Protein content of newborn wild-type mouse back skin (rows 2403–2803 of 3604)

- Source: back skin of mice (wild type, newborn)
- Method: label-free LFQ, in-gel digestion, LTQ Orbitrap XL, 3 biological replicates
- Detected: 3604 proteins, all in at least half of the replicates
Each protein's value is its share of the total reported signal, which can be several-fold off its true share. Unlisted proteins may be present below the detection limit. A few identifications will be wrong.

- Mitochondrial fission factor (Mff); 18 ppm
- Serine (or cysteine) peptidase inhibitor, clade A, member 3N (Serpina3n); 18 ppm
- Ras-related protein Rab-31 (Rab31); 18 ppm
- WD repeat-containing protein 82 (Wdr82); 18 ppm
- Amyloid-beta precursor protein (App); 18 ppm
- Serine/threonine-protein kinase OSR1 (Oxsr1); 18 ppm
- ER membrane protein complex subunit 4 (Emc4); 17 ppm
- TIP41-like protein (Tiprl); 17 ppm
- Large ribosomal subunit protein uL23m (Mrpl23); 17 ppm
- Laminin subunit beta-2 (Lamb2); 17 ppm
- Serine/arginine-rich splicing factor 4 (Srsf4); 17 ppm
- Parvalbumin alpha (Pvalb); 17 ppm
- ATP-dependent RNA helicase DDX39A (Ddx39a); 17 ppm
- Laminin subunit alpha-3 (Lama3); 17 ppm
- RNA-binding protein 15 (Rbm15); 17 ppm
- Acyl-protein thioesterase 2 (Lypla2); 17 ppm
- Cartilage oligomeric matrix protein (Comp); 17 ppm
- Elongator complex protein 3 (Elp3); 17 ppm
- Oligosaccharyltransferase complex subunit OSTC (Ostc); 17 ppm, found in 2 of 3
- Replication protein A 32 kDa subunit (Rpa2); 17 ppm
- Cysteine sulfinic acid decarboxylase (Csad); 17 ppm
- GPI-anchor transamidase component PIGS (Pigs); 17 ppm
- Cold-inducible RNA-binding protein (Cirbp); 17 ppm
- Anaphase-promoting complex subunit 2 (Anapc2); 17 ppm
- Transmembrane protein 33 (Tmem33); 17 ppm
- Perilipin-4 (Plin4); 17 ppm
- Insulin-like growth factor 2 (Igf2); 17 ppm
- Acylglycerol kinase, mitochondrial (Agk); 17 ppm
- Cytochrome c oxidase assembly factor 3 homolog, mitochondrial (Coa3); 17 ppm
- Myosin phosphatase Rho-interacting protein (Mprip); 17 ppm
- Coiled-coil domain-containing protein 22 (Ccdc22); 17 ppm
- Serine/threonine-protein phosphatase 4 catalytic subunit (Ppp4c); 17 ppm
- Cadherin-5 (Cdh5); 17 ppm
- Immunoglobulin kappa chain variable 12-41 (Igkv12-41); 17 ppm
- PDZ and LIM domain protein 4 (Pdlim4); 17 ppm
- RNA-binding protein 12 (Rbm12); 17 ppm
- Histone deacetylase 4 (Hdac4); 17 ppm, found in 2 of 3
- Golgi SNAP receptor complex member 2 (Gosr2); 17 ppm
- Disintegrin and metalloproteinase domain-containing protein 10 (Adam10); 17 ppm
- Acetyl-coenzyme A synthetase 2-like, mitochondrial (Acss1); 17 ppm
- Atlastin-2 (Atl2); 17 ppm
- Serine/threonine-protein phosphatase 6 catalytic subunit (Ppp6c); 17 ppm
- Ubiquitin domain-containing protein UBFD1 (Ubfd1); 17 ppm
- CB1 cannabinoid receptor-interacting protein 1 (Cnrip1); 17 ppm
- Cysteine-rich protein 1 (Crip1); 17 ppm
- Lactotransferrin (Ltf); 16 ppm
- Tumor protein p63-regulated gene 1-like protein (Tprg1l); 16 ppm
- Paladin (Pald1); 16 ppm
- UDP-N-acetylhexosamine pyrophosphorylase (Uap1); 16 ppm
- Calcium homeostasis endoplasmic reticulum protein (Cherp); 16 ppm
- Transmembrane protein 214 (Tmem214); 16 ppm
- SPRY domain-containing protein 7 (Spryd7); 16 ppm
- Non-histone chromosomal protein HMG-17 (Hmgn2); 16 ppm
- Death-associated protein-like 1 (Dapl1); 16 ppm
- Transcription and mRNA export factor ENY2 (Eny2); 16 ppm
- SNW domain-containing protein 1 (Snw1); 16 ppm
- Protein FAM210A (Fam210a); 16 ppm
- Dynein light chain 2, cytoplasmic (Dynll2); 16 ppm
- Peptidyl-prolyl cis-trans isomerase F, mitochondrial (Ppif); 16 ppm
- DDB1- and CUL4-associated factor 8 (Dcaf8); 16 ppm
- Peptidyl-prolyl cis-trans isomerase FKBP5 (Fkbp5); 16 ppm
- Ribonuclease T2 (Rnaset2); 16 ppm
- Keratin, type II cytoskeletal 7 (Krt7); 16 ppm
- Importin subunit alpha-1 (Kpna2); 16 ppm
- Zinc phosphodiesterase ELAC protein 2 (Elac2); 16 ppm
- Sphingolipid delta(4)-desaturase DES1 (Degs1); 16 ppm
- Ankyrin-2 (Ank2); 16 ppm
- Signal recognition particle 19 kDa protein (Srp19); 16 ppm
- Transmembrane 9 superfamily member 3 (Tm9sf3); 16 ppm
- Protein FAM83H (Fam83h); 16 ppm
- Protein RRP5 homolog (Pdcd11); 16 ppm
- V-type proton ATPase subunit C 1 (Atp6v1c1); 16 ppm
- Deoxyuridine 5'-triphosphate nucleotidohydrolase (Dut); 16 ppm
- Ras-related protein Rap-1b (Rap1b); 16 ppm
- AMP deaminase 2 (Ampd2); 16 ppm
- Cytosolic 5'-nucleotidase 3A (Nt5c3a); 16 ppm
- Endonuclease G, mitochondrial (Endog); 16 ppm
- Thyroid hormone-inducible hepatic protein (Thrsp); 16 ppm, found in 2 of 3
- GDP-L-fucose synthase (Gfus); 16 ppm
- Bisphosphoglycerate mutase (Bpgm); 16 ppm
- Striatin-interacting protein 1 (Strip1); 16 ppm
- Alanyl-tRNA editing protein Aarsd1 (Aarsd1); 16 ppm
- Myoferlin (Myof); 16 ppm
- Mitochondrial import inner membrane translocase subunit TIM16 (Pam16); 16 ppm
- Inter-alpha-trypsin inhibitor heavy chain H5 (Itih5); 16 ppm
- Elongation factor 1-alpha 2 (Eef1a2); 16 ppm
- Carboxylesterase 1D (Ces1d); 16 ppm
- ARF GTPase-activating protein GIT1 (Git1); 16 ppm
- Sorting nexin-9 (Snx9); 16 ppm
- Putative phospholipase B-like 2 (Plbd2); 16 ppm
- Mannose-1-phosphate guanylyltransferase regulatory subunit alpha (Gmppa); 15 ppm
- ATP-dependent RNA helicase DHX29 (Dhx29); 15 ppm
- Lanosterol synthase (Lss); 15 ppm
- Protein S100-A13 (S100a13); 15 ppm
- Cytosolic iron-sulfur assembly component 2B (Ciao2b); 15 ppm
- GTP-binding protein Rheb (Rheb); 15 ppm
- Anaphase-promoting complex subunit 4 (Anapc4); 15 ppm
- Gamma-synuclein (Sncg); 15 ppm
- Eukaryotic translation elongation factor 1 epsilon-1 (Eef1e1); 15 ppm
- Vacuolar protein sorting-associated protein 28 homolog (Vps28); 15 ppm
- Hydroxysteroid dehydrogenase-like protein 2 (Hsdl2); 15 ppm
- Heat shock-related 70 kDa protein 2 (Hspa2); 15 ppm
- Small ribosomal subunit protein mS34 (Mrps34); 15 ppm
- Serine/arginine repetitive matrix protein 2 (Srrm2); 15 ppm
- Cullin-4A (Cul4a); 15 ppm
- Ras-interacting protein 1 (Rasip1); 15 ppm
- Peroxisomal biogenesis factor 19 (Pex19); 15 ppm
- Alpha-taxilin (Txlna); 15 ppm
- WASH complex subunit 4 (Washc4); 15 ppm
- Immunoglobulin kappa chain variable 8-27 (Igkv8-27); 15 ppm
- NFU1 iron-sulfur cluster scaffold homolog, mitochondrial (Nfu1); 15 ppm
- Mitochondrial Rho GTPase 1 (Rhot1); 15 ppm
- FK506-binding protein 15 (Fkbp15); 15 ppm
- SNARE-associated protein Snapin (Snapin); 15 ppm
- Retinol-binding protein 1 (Rbp1); 15 ppm
- Inorganic pyrophosphatase 2, mitochondrial (Ppa2); 15 ppm
- Transcription elongation factor SPT4-B (Supt4h1b/Supt4h1a); 15 ppm
- Large neutral amino acids transporter small subunit 1 (Slc7a5); 15 ppm
- Alpha-N-acetylgalactosaminidase (Naga); 15 ppm
- Dedicator of cytokinesis protein 7 (Dock7); 15 ppm
- ATP-dependent RNA helicase DHX30 (Dhx30); 15 ppm
- Apolipoprotein C-II (Apoc2); 15 ppm
- All-trans-retinol dehydrogenase [NAD(+)] ADH7 (Adh7); 15 ppm
- mRNA turnover protein 4 homolog (Mrto4); 15 ppm
- Serine/arginine repetitive matrix protein 1 (Srrm1); 15 ppm
- Nucleoside diphosphate kinase, mitochondrial (Nme4); 15 ppm
- Protein O-glucosyltransferase 3 (Poglut3); 15 ppm
- WD repeat-containing protein 18 (Wdr18); 15 ppm
- V-type proton ATPase subunit d 1 (Atp6v0d1); 15 ppm
- E3 ubiquitin-protein ligase UHRF1 (Uhrf1); 15 ppm
- Hemicentin-1 (Hmcn1); 15 ppm, found in 2 of 3
- Mannose-P-dolichol utilization defect 1 protein (Mpdu1); 15 ppm
- Ankycorbin (Rai14); 15 ppm
- Insulin-like growth factor 2 mRNA-binding protein 1 (Igf2bp1); 15 ppm
- Craniofacial development protein 1 (Cfdp1); 15 ppm
- Ester hydrolase C11orf54 homolog (Q91V76); 15 ppm
- [F-actin]-monooxygenase MICAL1 (Mical1); 15 ppm
- Calcium load-activated calcium channel (Tmco1); 15 ppm
- Ubiquitin recognition factor in ER-associated degradation protein 1 (Ufd1); 15 ppm
- Dolichyl-diphosphooligosaccharide--protein glycosyltransferase subunit STT3B (Stt3b); 15 ppm
- Eukaryotic elongation factor 2 kinase (Eef2k); 15 ppm
- Inositol-3-phosphate synthase 1 (Isyna1); 15 ppm
- DnaJ homolog subfamily B member 4 (Dnajb4); 15 ppm
- BAG family molecular chaperone regulator 5 (Bag5); 15 ppm
- Alpha-hemoglobin-stabilizing protein (Ahsp); 15 ppm
- Retinol dehydrogenase 13 (Rdh13); 15 ppm, found in 2 of 3
- SPARC-like protein 1 (Sparcl1); 15 ppm
- 2-oxoisovalerate dehydrogenase subunit beta, mitochondrial (Bckdhb); 15 ppm
- Protein NipSnap homolog 3B (Nipsnap3b); 15 ppm
- Ubiquitin conjugation factor E4 A (Ube4a); 15 ppm
- Serine/threonine-protein phosphatase 2A 56 kDa regulatory subunit alpha isoform (Ppp2r5a); 14 ppm
- Mitochondrial-processing peptidase subunit beta (Pmpcb); 14 ppm
- Translation initiation factor eIF2B subunit beta (Eif2b2); 14 ppm
- Cytochrome c oxidase assembly protein COX16 homolog, mitochondrial (S2bpcox16); 14 ppm
- Torsin-1A-interacting protein 1 (Tor1aip1); 14 ppm
- Matrilin-1 (Matn1); 14 ppm
- Echinoderm microtubule-associated protein-like 2 (Eml2); 14 ppm
- ER membrane protein complex subunit 3 (Emc3); 14 ppm
- Protein NipSnap homolog 1 (Nipsnap1); 14 ppm
- Ribosomal biogenesis protein LAS1L (Las1l); 14 ppm
- Cleavage and polyadenylation specificity factor subunit 3 (Cpsf3); 14 ppm
- Melanoma inhibitory activity protein 2 (Mia2); 14 ppm
- Mitochondrial import inner membrane translocase subunit TIM14 (Dnajc19); 14 ppm
- Adenylyl cyclase-associated protein 2 (Cap2); 14 ppm
- Probable aminopeptidase NPEPL1 (Npepl1); 14 ppm
- Abl interactor 1 (Abi1); 14 ppm
- Cytokine-like nuclear factor N-PAC (Glyr1); 14 ppm
- DnaJ homolog subfamily C member 10 (Dnajc10); 14 ppm
- A-kinase anchor protein 8 (Akap8); 14 ppm
- TRPM8 channel-associated factor 2 (Tcaf2); 14 ppm
- N-acetyl-D-glucosamine kinase (Nagk); 14 ppm
- Isobutyryl-CoA dehydrogenase, mitochondrial (Acad8); 14 ppm
- Hyaluronan and proteoglycan link protein 1 (Hapln1); 14 ppm, found in 2 of 3
- Adenylosuccinate synthetase isozyme 2 (Adss2); 14 ppm
- Serine palmitoyltransferase 1 (Sptlc1); 14 ppm
- Kinesin light chain 3 (Klc3); 14 ppm
- Microtubule-associated protein 1 light chain 3 beta (Map1lc3b); 14 ppm
- ER membrane protein complex subunit 8 (Emc8); 14 ppm
- Fibromodulin (Fmod); 14 ppm, found in 2 of 3
- Transformer-2 protein homolog alpha (Tra2a); 14 ppm
- Serine/threonine-protein kinase DCLK1 (Dclk1); 14 ppm
- Lysozyme C-2 (Lyz2); 14 ppm
- SRA stem-loop-interacting RNA-binding protein, mitochondrial (Slirp); 14 ppm
- N-terminal Xaa-Pro-Lys N-methyltransferase 1 (Ntmt1); 14 ppm
- Transcription factor A, mitochondrial (Tfam); 14 ppm
- Endoplasmic reticulum transmembrane helix translocase (Atp13a1); 14 ppm
- Endosialin (Cd248); 14 ppm
- Charged multivesicular body protein 5 (Chmp5); 14 ppm
- Ketimine reductase mu-crystallin (Crym); 14 ppm
- Myeloperoxidase (Mpo); 14 ppm
- Transcriptional repressor CTCF (Ctcf); 14 ppm
- Huntingtin-interacting protein 1-related protein (Hip1r); 14 ppm
- Hepatoma-derived growth factor-related protein 2 (Hdgfl2); 14 ppm
- BPI fold containing family B, member 9B (Bpifb9b); 14 ppm
- E3 ubiquitin-protein ligase HECTD1 (Hectd1); 14 ppm
- Transducin-like enhancer protein 3 (Tle3/Tle1); 14 ppm
- Ras-related protein Rab-9A (Rab9a); 14 ppm
- Exosome complex component MTR3 (Exosc6); 14 ppm
- Polymerase delta-interacting protein 3 (Poldip3); 14 ppm
- Long-chain-fatty-acid--CoA ligase 5 (Acsl5); 14 ppm
- Bifunctional coenzyme A synthase (Coasy); 14 ppm
- Dynactin subunit 4 (Dctn4); 14 ppm
- Synaptosomal-associated protein 29 (Snap29); 14 ppm
- Aladin (Aaas); 14 ppm, found in 2 of 3
- Ferrochelatase, mitochondrial (Fech); 14 ppm
- Cyclin-dependent kinase 2 (Cdk2); 14 ppm
- Calcium/calmodulin-dependent protein kinase type II subunit gamma (Camk2g); 14 ppm
- Thioredoxin-related transmembrane protein 2 (Tmx2); 14 ppm
- Epidermal growth factor receptor substrate 15 (Eps15); 14 ppm
- DNA mismatch repair protein Msh6 (Msh6); 14 ppm
- Myosin-7B (Myh7b); 14 ppm, found in 2 of 3
- Phospholipid scramblase 3 (Plscr3); 13 ppm
- AH receptor-interacting protein (Aip); 13 ppm
- Thymosin beta-4 (Tmsb4x); 13 ppm
- Tropomodulin-1 (Tmod1); 13 ppm
- BRO1 domain-containing protein BROX (Brox); 13 ppm
- Charged multivesicular body protein 3 (Chmp3); 13 ppm
- Syntaxin-7 (Stx7); 13 ppm
- Ribosyldihydronicotinamide dehydrogenase [quinone] (Nqo2); 13 ppm
- Mannose-6-phosphate isomerase (Mpi); 13 ppm
- Glutaminase kidney isoform, mitochondrial (Gls); 13 ppm
- Ragulator complex protein LAMTOR5 (Lamtor5); 13 ppm
- Reticulon-1 (Rtn1); 13 ppm
- THO complex subunit 1 (Thoc1); 13 ppm
- Mitochondrial import receptor subunit TOM34 (Tomm34); 13 ppm
- Zinc finger CCCH domain-containing protein 11A (Zc3h11a); 13 ppm
- Gamma-tubulin complex component 2 (Tubgcp2); 13 ppm
- Large ribosomal subunit protein uL11m (Mrpl11); 13 ppm
- Transmembrane protein 256 (Tmem256); 13 ppm
- WD repeat-containing protein 43 (Wdr43); 13 ppm
- Aldehyde dehydrogenase family 3 member A2 (Aldh3a2); 13 ppm
- Transmembrane 9 superfamily member 4 (Tm9sf4); 13 ppm
- Zinc finger CCCH domain-containing protein 18 (Zc3h18); 13 ppm
- CDP-diacylglycerol--inositol 3-phosphatidyltransferase (Cdipt); 13 ppm
- Galectin-9 (Lgals9); 13 ppm
- Small ribosomal subunit protein uS2m (Mrps2); 13 ppm
- Cytosolic acyl coenzyme A thioester hydrolase (Acot7); 13 ppm
- Aldehyde dehydrogenase 1A1 (Aldh1a1); 13 ppm
- GRB10-interacting GYF protein 2 (Gigyf2); 13 ppm
- 2-iminobutanoate/2-iminopropanoate deaminase (Rida); 13 ppm
- Striatin-3 (Strn3); 13 ppm
- High mobility group nucleosome-binding domain-containing protein 5 (Hmgn5); 13 ppm
- Collagen alpha-1(XVII) chain (Col17a1); 13 ppm
- U6 snRNA-associated Sm-like protein LSm7 (Lsm7); 13 ppm
- Cleavage and polyadenylation specificity factor subunit 1 (Cpsf1); 13 ppm
- Ubiquitin carboxyl-terminal hydrolase 39 (Usp39); 13 ppm
- Mitochondrial import inner membrane translocase subunit Tim17-B (Timm17b); 13 ppm
- Eukaryotic translation initiation factor 4E type 2 (Eif4e2); 13 ppm
- RNA-binding protein 10 (Rbm10); 13 ppm
- Thrombospondin-3 (Thbs3); 13 ppm
- Transcriptional repressor p66 alpha (Gatad2a); 13 ppm
- Selenoprotein H (Selenoh); 13 ppm
- Protein YIF1B (Yif1b); 13 ppm
- Retinol dehydrogenase 7 (Rdh7/Rdh16); 13 ppm
- Ribosome biogenesis protein BOP1 (Bop1); 13 ppm
- Protein FRG1 (Frg1); 13 ppm
- Heme-binding protein 2 (Hebp2); 13 ppm
- Cysteine and glycine-rich protein 2 (Csrp2); 13 ppm
- Leucine-rich repeat-containing protein 40 (Lrrc40); 13 ppm
- Ras-related protein Rab-27A (Rab27a); 13 ppm
- Elongation factor G, mitochondrial (Gfm1); 13 ppm
- Cap-specific mRNA (nucleoside-2'-O-)-methyltransferase 1 (Cmtr1); 13 ppm
- Bis(5'-nucleosyl)-tetraphosphatase [asymmetrical] (Nudt2); 13 ppm
- Mitochondrial import receptor subunit TOM7 homolog (Tomm7); 13 ppm
- Endoplasmic reticulum aminopeptidase 1 (Erap1); 13 ppm
- sn-1-specific diacylglycerol lipase ABHD11 (Abhd11); 13 ppm
- Protein sel-1 homolog 1 (Sel1l); 13 ppm
- Mth938 domain-containing protein (Aamdc); 13 ppm
- Arpin (Arpin); 13 ppm
- Cysteine and histidine-rich domain-containing protein 1 (Chordc1); 13 ppm
- Exocyst complex component 2 (Exoc2); 13 ppm
- Prominin-2 (Prom2); 13 ppm
- Lysophosphatidylserine lipase ABHD12 (Abhd12); 12 ppm
- Luc7-like protein 3 (Luc7l3); 12 ppm
- Adenosine deaminase (Ada); 12 ppm
- DBIRD complex subunit ZNF326 (Znf326); 12 ppm
- THO complex subunit 2 (Thoc2); 12 ppm
- Mitotic spindle assembly checkpoint protein MAD1 (Mad1l1); 12 ppm
- Receptor-type tyrosine-protein phosphatase F (Ptprf); 12 ppm
- Dehydrogenase/reductase SDR family member 7B (Dhrs7b); 12 ppm
- Jupiter microtubule associated homolog 1 (Jpt1); 12 ppm
- Tubulin alpha-8 chain (Tuba8); 12 ppm
- Heme A synthase COX15 (Cox15); 12 ppm
- Ubiquitin-conjugating enzyme E2 Z (Ube2z); 12 ppm
- Transcription factor Sp1 (Sp1); 12 ppm
- Cytochrome c oxidase assembly factor 7 (Coa7); 12 ppm
- AP2-associated protein kinase 1 (Aak1); 12 ppm
- Pescadillo homolog (Pes1); 12 ppm
- Serine/threonine-protein kinase MRCK beta (Cdc42bpb); 12 ppm
- COMM domain-containing protein 2 (Commd2); 12 ppm
- Thioredoxin, mitochondrial (Txn2); 12 ppm
- Methionine aminopeptidase 1 (Metap1); 12 ppm
- NADH dehydrogenase [ubiquinone] 1 alpha subcomplex subunit 11 (Ndufa11); 12 ppm
- Coiled-coil domain-containing protein 90B, mitochondrial (Ccdc90b); 12 ppm
- 5'-deoxynucleotidase HDDC2 (Hddc2); 12 ppm
- Activity-dependent neuroprotector homeobox protein (Adnp); 12 ppm
- Pseudouridylate synthase 7 homolog (Pus7); 12 ppm
- Isoamyl acetate-hydrolyzing esterase 1 homolog (Iah1); 12 ppm
- Kinesin family member 13B (Kif13b); 12 ppm
- Probable E3 ubiquitin-protein ligase HERC4 (Herc4); 12 ppm
- Nexilin (Nexn); 12 ppm
- 5'-AMP-activated protein kinase subunit gamma-1 (Prkag1); 12 ppm
- Golgi reassembly-stacking protein 2 (Gorasp2); 12 ppm
- ELKS/Rab6-interacting/CAST family member 1 (Erc1); 12 ppm
- Tubulin gamma-1 chain (Tubg1/Tubg2); 12 ppm
- Probable ATP-dependent RNA helicase DDX41 (Ddx41); 12 ppm
- Microtubule-associated protein RP/EB family member 2 (Mapre2); 12 ppm
- Nuclear pore glycoprotein p62 (Nup62); 12 ppm
- Phosphatidylinositol-glycan-specific phospholipase D (Gpld1); 12 ppm
- Pre-rRNA-processing protein TSR1 homolog (Tsr1); 12 ppm
- ADP-ribosylation factor GTPase-activating protein 1 (Arfgap1); 12 ppm
- Flotillin-2 (Flot2); 12 ppm
- Crooked neck-like protein 1 (Crnkl1); 12 ppm
- Large ribosomal subunit protein mL49 (Mrpl49); 12 ppm
- Large ribosomal subunit protein mL50 (Mrpl50); 12 ppm
- Beta-1-syntrophin (Sntb1); 12 ppm
- Serine/threonine-protein phosphatase 6 regulatory subunit 3 (Ppp6r3); 12 ppm
- General transcription factor 3C polypeptide 4 (Gtf3c4); 12 ppm
- Oxaloacetate tautomerase FAHD1, mitochondrial (Fahd1); 12 ppm
- Mapk-regulated corepressor-interacting protein 1 (Mcrip1); 12 ppm
- Adenylate kinase 4, mitochondrial (Ak4); 12 ppm
- Ribonucleoprotein PTB-binding 1 (Raver1); 12 ppm
- Diphosphomevalonate decarboxylase (Mvd); 12 ppm
- Phosphoribosyl pyrophosphate synthase-associated protein 1 (Prpsap1); 12 ppm
- Vacuolar-sorting protein SNF8 (Snf8); 12 ppm
- Cytochrome b-245 chaperone 1 (Cybc1); 12 ppm
- Anaphase-promoting complex subunit 5 (Anapc5); 12 ppm
- Charged multivesicular body protein 2b (Chmp2b); 12 ppm
- 3-oxoacyl-[acyl-carrier-protein] reductase (Cbr4); 12 ppm
- Elongator complex protein 2 (Elp2); 12 ppm
- Non-histone chromosomal protein HMG-14 (Hmgn1); 12 ppm
- Serine/threonine-protein phosphatase 4 regulatory subunit 1 (Ppp4r1); 12 ppm
- Bifunctional polynucleotide phosphatase/kinase (Pnkp); 12 ppm
- Large ribosomal subunit protein uL15m (Mrpl15); 12 ppm
- Tyrosine-protein kinase CSK (Csk); 12 ppm
- Large ribosomal subunit protein bL19m (Mrpl19); 12 ppm
- Exosome complex component RRP4 (Exosc2); 12 ppm
- Centromere/kinetochore protein zw10 homolog (Zw10); 12 ppm
- Hemoglobin subunit beta-H1 (Hbb-bh1); 12 ppm
- Cyclin-dependent kinase 11B (Cdk11b); 12 ppm
- GDP-fucose protein O-fucosyltransferase 1 (Pofut1); 12 ppm
- Scavenger receptor class B member 1 (Scarb1); 11 ppm
- Platelet-derived growth factor receptor beta (Pdgfrb); 11 ppm, found in 2 of 3
- GTPase IMAP family member 4 (Gimap4); 11 ppm
- Glucosamine-6-phosphate deaminase 1 (Gnpda1); 11 ppm
- Protein archease (Zbtb8os); 11 ppm
- Engulfment and cell motility protein 1 (Elmo1); 11 ppm
- DDRGK domain-containing protein 1 (Ddrgk1); 11 ppm
- Cohesin subunit SA-1 (Stag1); 11 ppm
- H/ACA ribonucleoprotein complex subunit 3 (Nop10); 11 ppm
- Resistin (Retn); 11 ppm
- Peroxisomal bifunctional enzyme (Ehhadh); 11 ppm
- Plasmalemma vesicle-associated protein (Plvap); 11 ppm, found in 2 of 3
- Nuclear pore complex protein Nup214 (Nup214); 11 ppm
- Cell division cycle protein 23 homolog (Cdc23); 11 ppm
- Palmitoyl-protein thioesterase 1 (Ppt1); 11 ppm
- Cyclin-G-associated kinase (Gak); 11 ppm
- Fructose-bisphosphate aldolase C (Aldoc); 11 ppm
- Hippocalcin-like protein 1 (Hpcal1); 11 ppm
- Tight junction protein 2 (Tjp2); 11 ppm
- Glypican-1 (Gpc1); 11 ppm
- Zinc finger homeobox protein 3 (Zfhx3/Zfhx4); 11 ppm
- Malonyl-CoA-acyl carrier protein transacylase, mitochondrial (Mcat); 11 ppm
- Pro-cathepsin H (Ctsh); 11 ppm
- Tubulin-specific chaperone E (Tbce); 11 ppm, found in 2 of 3
- Endoplasmic reticulum protein SC65 (P3h4); 11 ppm
- Small ribosomal subunit protein bS1m (Mrps28); 11 ppm
- WASH complex subunit 5 (Washc5); 11 ppm
- Ubiquitin-like protein 5 (Ubl5); 11 ppm
- X-ray repair cross-complementing protein 6 (Xrcc6); 11 ppm
- Ribonuclease P protein subunit p30 (Rpp30); 11 ppm
- Cleavage stimulation factor subunit 2 (Cstf2); 11 ppm
- Large ribosomal subunit protein uL30-like 1 (Rpl7l1); 11 ppm
- Zinc finger CCHC domain-containing protein 8 (Zcchc8); 11 ppm
- Junctional adhesion molecule A (F11r); 11 ppm
- Replication factor C subunit 2 (Rfc2); 11 ppm
- Lymphatic vessel endothelial hyaluronic acid receptor 1 (Lyve1); 11 ppm
- Keratin, type I cytoskeletal 23 (Krt23); 11 ppm
- Alpha-synuclein (Snca); 11 ppm
- CUGBP Elav-like family member 2 (Celf2); 11 ppm
- Palladin (Palld); 11 ppm
- Solute carrier family 2, facilitated glucose transporter member 1 (Slc2a1); 11 ppm
- Cleavage and polyadenylation specificity factor subunit 7 (Cpsf7); 11 ppm
- Methyl-CpG-binding protein 2 (Mecp2); 11 ppm
- mRNA export factor (Rae1); 11 ppm
- Calpain-6 (Capn6); 11 ppm
- Exocyst complex component 8 (Exoc8); 11 ppm
- Long-chain fatty acid transport protein 1 (Slc27a1); 11 ppm
- Ribosome production factor 2 homolog (Rpf2); 11 ppm
- Superkiller complex protein 3 (Skic3); 11 ppm
- Ras-related protein Rab-32 (Rab32); 11 ppm
- Lysosomal Pro-X carboxypeptidase (Prcp); 11 ppm
- La-related protein 7 (Larp7); 11 ppm
- Probable rRNA-processing protein EBP2 (Ebna1bp2); 11 ppm
- Ras-related protein Rab-22A (Rab22a); 11 ppm
- Myelin expression factor 2 (Myef2); 11 ppm
- Gamma-soluble NSF attachment protein (Napg); 11 ppm
- Zinc finger CCCH domain-containing protein 15 (Zc3h15); 11 ppm
- UDP-N-acetylhexosamine pyrophosphorylase-like protein 1 (Uap1l1); 11 ppm
- RNA-binding protein 28 (Rbm28); 11 ppm
- N-terminal kinase-like protein (Scyl1); 11 ppm